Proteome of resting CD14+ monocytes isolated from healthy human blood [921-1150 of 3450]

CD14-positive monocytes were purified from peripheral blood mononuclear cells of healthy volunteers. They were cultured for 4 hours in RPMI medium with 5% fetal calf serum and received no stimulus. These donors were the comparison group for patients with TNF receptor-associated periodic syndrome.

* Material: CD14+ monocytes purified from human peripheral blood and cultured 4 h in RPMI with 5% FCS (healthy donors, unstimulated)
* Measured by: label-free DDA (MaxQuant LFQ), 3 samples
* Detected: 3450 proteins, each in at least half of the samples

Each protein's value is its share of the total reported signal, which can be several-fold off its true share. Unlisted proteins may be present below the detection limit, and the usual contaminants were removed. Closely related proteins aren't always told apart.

| gene name | amount (ppm) | seen in |
| --- | --- | --- |
| CARHSP1 | 92 | 3/3 |
| ILK | 91 | 3/3 |
| PRRC2C | 91 | 3/3 |
| DYNC1LI1 | 91 | 3/3 |
| CBX1 | 91 | 3/3 |
| CHMP2A | 91 | 3/3 |
| SFXN3 | 91 | 3/3 |
| ATP6V1D | 90 | 3/3 |
| POLDIP3 | 90 | 3/3 |
| COPB1 | 90 | 3/3 |
| RBM8A | 90 | 3/3 |
| SON | 90 | 3/3 |
| ALB | 90 | 3/3 |
| PAPSS1 | 90 | 3/3 |
| DDB1 | 89 | 3/3 |
| PSMD11 | 89 | 3/3 |
| UTRN | 89 | 3/3 |
| HBA1 | 89 | 3/3 |
| CSNK2A1/CSNK2A3 | 89 | 3/3 |
| DYNLRB1 | 89 | 3/3 |
| SLC3A2 | 88 | 3/3 |
| PPP6R1 | 88 | 3/3 |
| AIP | 88 | 3/3 |
| SRSF5 | 88 | 3/3 |
| EVI2B | 88 | 3/3 |
| RAB8B | 88 | 3/3 |
| NUP50 | 88 | 3/3 |
| RPL28 | 88 | 3/3 |
| RAB10 | 88 | 3/3 |
| SWAP70 | 88 | 3/3 |
| SUCLG1 | 87 | 3/3 |
| SEC16A | 87 | 3/3 |
| HSPB1 | 87 | 3/3 |
| EIF3J | 87 | 3/3 |
| DHX15 | 87 | 3/3 |
| RCC1 | 87 | 3/3 |
| FGG | 87 | 3/3 |
| ATP6V1H | 87 | 3/3 |
| AGTRAP | 87 | 3/3 |
| RACK1 | 86 | 3/3 |
| PPA1 | 86 | 3/3 |
| CRIP1 | 86 | 3/3 |
| ANPEP | 86 | 3/3 |
| FAM120A | 86 | 3/3 |
| STAT2 | 86 | 3/3 |
| CIRBP | 86 | 3/3 |
| GET3 | 86 | 3/3 |
| U2AF1 | 85 | 3/3 |
| RARS1 | 85 | 3/3 |
| MYL1/MYL3 | 85 | 3/3 |
| EIF2S2 | 85 | 3/3 |
| RNPS1 | 85 | 3/3 |
| HEBP1 | 85 | 3/3 |
| MYOF | 85 | 3/3 |
| ACADM | 85 | 3/3 |
| PSMA4 | 84 | 3/3 |
| RAD50 | 84 | 3/3 |
| SF3B3 | 84 | 3/3 |
| SERPINB2 | 83 | 3/3 |
| SNCA | 83 | 3/3 |
| CCS | 83 | 3/3 |
| NSUN2 | 83 | 3/3 |
| ARL8B | 83 | 3/3 |
| TCEA1 | 82 | 3/3 |
| TXNL1 | 82 | 3/3 |
| PABPN1/BCL2L2 | 82 | 3/3 |
| ARCN1 | 82 | 3/3 |
| TPM1 | 82 | 3/3 |
| TFAM | 82 | 3/3 |
| XPNPEP1 | 81 | 3/3 |
| HMOX2 | 81 | 3/3 |
| ATXN2L | 81 | 3/3 |
| CCDC22 | 81 | 3/3 |
| EIF1AX/EIF1AY | 81 | 3/3 |
| CSE1L | 81 | 3/3 |
| NUDC | 81 | 3/3 |
| DIAPH2 | 81 | 3/3 |
| NDUFS3 | 81 | 3/3 |
| RAB11FIP1 | 81 | 3/3 |
| CROCC | 81 | 3/3 |
| HSD17B10 | 81 | 3/3 |
| PPP2CA | 80 | 3/3 |
| ACSL1 | 80 | 3/3 |
| NUCB1 | 80 | 3/3 |
| SMARCA2 | 80 | 3/3 |
| PAK1 | 80 | 3/3 |
| PPP1R2/PPP1R2B | 80 | 3/3 |
| ADGRE5 | 80 | 3/3 |
| STIM1 | 80 | 3/3 |
| UFM1 | 79 | 3/3 |
| HSP90AA4P | 79 | 3/3 |
| COX6A1 | 79 | 3/3 |
| MX1 | 79 | 3/3 |
| NUP214 | 79 | 3/3 |
| PPP1R7 | 79 | 3/3 |
| PTPRJ | 79 | 3/3 |
| EIF3B | 79 | 3/3 |
| RAB2A | 78 | 3/3 |
| TPP1 | 78 | 3/3 |
| PPP6C | 78 | 3/3 |
| MAP2K1 | 78 | 3/3 |
| DOK3 | 78 | 3/3 |
| ACP1 | 78 | 3/3 |
| UNC13D | 78 | 3/3 |
| TCERG1 | 78 | 3/3 |
| DDX21 | 77 | 3/3 |
| HNMT | 77 | 3/3 |
| STAT1 | 77 | 3/3 |
| SEPHS1 | 77 | 3/3 |
| AP4E1 | 77 | 3/3 |
| HOOK3 | 77 | 3/3 |
| PTPA | 77 | 3/3 |
| PSME3 | 77 | 3/3 |
| RPRD1B | 77 | 3/3 |
| SMAP2 | 77 | 3/3 |
| TUBA1C | 77 | 3/3 |
| COX7C | 77 | 3/3 |
| ENSA | 76 | 3/3 |
| SMARCA5 | 76 | 3/3 |
| AGFG1 | 76 | 3/3 |
| PFDN6 | 76 | 3/3 |
| F13A1 | 76 | 3/3 |
| ZC3HAV1 | 76 | 3/3 |
| POLR2A | 76 | 3/3 |
| TRAF3IP3 | 76 | 3/3 |
| DENR | 76 | 3/3 |
| SNRPD2 | 75 | 3/3 |
| PRRC1 | 75 | 3/3 |
| CHMP4A | 75 | 3/3 |
| PPP1R8 | 75 | 3/3 |
| ACTR1A | 75 | 3/3 |
| SULT1A4/SULT1A3 | 75 | 3/3 |
| HVCN1 | 75 | 3/3 |
| GNS | 75 | 3/3 |
| DDOST | 75 | 3/3 |
| EDF1 | 75 | 3/3 |
| PDHA1 | 74 | 3/3 |
| FLOT2 | 74 | 3/3 |
| PFDN2 | 74 | 3/3 |
| GCN1 | 74 | 3/3 |
| RBM4 | 74 | 3/3 |
| EPS15L1 | 74 | 3/3 |
| UGP2 | 74 | 3/3 |
| ARHGAP30 | 74 | 3/3 |
| RPL21 | 73 | 3/3 |
| CUTA | 73 | 3/3 |
| HADH | 73 | 3/3 |
| ADD1 | 73 | 3/3 |
| ELMO2 | 73 | 3/3 |
| GSTO1 | 73 | 3/3 |
| SRI | 73 | 3/3 |
| COPB2 | 73 | 3/3 |
| SMARCE1 | 73 | 3/3 |
| ARID1A | 72 | 3/3 |
| DNAJC7 | 72 | 3/3 |
| ERO1A | 71 | 3/3 |
| FGB | 71 | 3/3 |
| CPNE1 | 71 | 3/3 |
| PFDN1 | 71 | 3/3 |
| HBB | 71 | 3/3 |
| H2BC5 | 71 | 3/3 |
| CZIB | 71 | 3/3 |
| GPD2 | 71 | 3/3 |
| GIMAP1-GIMAP5 | 70 | 3/3 |
| NIFK | 70 | 2/3 |
| ACAT2 | 70 | 3/3 |
| RBM25 | 70 | 3/3 |
| NDUFA2 | 70 | 3/3 |
| USP14 | 70 | 3/3 |
| RPS6KA3 | 70 | 3/3 |
| RNASEH2A | 70 | 3/3 |
| HLA-C | 70 | 3/3 |
| GM2A | 70 | 2/3 |
| AZU1 | 70 | 3/3 |
| ARFGAP2 | 69 | 3/3 |
| FDPS | 69 | 3/3 |
| DNAJB1 | 69 | 3/3 |
| ZNF207 | 69 | 3/3 |
| VPS35 | 69 | 3/3 |
| NHSL2 | 68 | 3/3 |
| PIP4K2A | 68 | 3/3 |
| HCK | 68 | 3/3 |
| PSMB4 | 68 | 3/3 |
| HSPH1 | 68 | 3/3 |
| GNG5 | 68 | 3/3 |
| ATP2A2 | 68 | 3/3 |
| RPS16 | 68 | 3/3 |
| VDAC1 | 67 | 3/3 |
| CHMP1B | 67 | 3/3 |
| ARHGAP17 | 67 | 3/3 |
| CCAR1 | 67 | 3/3 |
| APMAP | 67 | 3/3 |
| S100P | 67 | 3/3 |
| FARSA | 67 | 3/3 |
| PEPD | 67 | 3/3 |
| ATP5F1C | 67 | 3/3 |
| STRN | 67 | 3/3 |
| CBFB | 67 | 3/3 |
| ABHD14B | 66 | 3/3 |
| DAP | 66 | 3/3 |
| TXNRD1 | 66 | 3/3 |
| SAE1 | 66 | 3/3 |
| ADA2 | 66 | 3/3 |
| FIP1L1 | 66 | 3/3 |
| RALB | 66 | 3/3 |
| RGS19 | 66 | 3/3 |
| MICAL1 | 66 | 3/3 |
| ZCCHC8 | 65 | 3/3 |
| FASN | 65 | 3/3 |
| VTA1 | 65 | 3/3 |
| RPL30 | 65 | 3/3 |
| GYG1 | 65 | 3/3 |
| CAVIN2 | 65 | 3/3 |
| EIF3F | 65 | 3/3 |
| MPST | 65 | 3/3 |
| SRRT | 65 | 3/3 |
| PHF3 | 64 | 2/3 |
| ASAH1 | 64 | 3/3 |
| UQCRFS1/UQCRFS1P1 | 64 | 3/3 |
| GATAD2A | 64 | 3/3 |
| IL1B | 64 | 3/3 |
| LARP1 | 64 | 3/3 |
| SUPT16H | 64 | 3/3 |
| FGR | 64 | 3/3 |
| SNX3 | 64 | 3/3 |
| KPNA4 | 64 | 3/3 |
| AP1B1 | 64 | 3/3 |
| APOC3 | 63 | 3/3 |
| MEFV | 63 | 3/3 |
| GATC | 63 | 3/3 |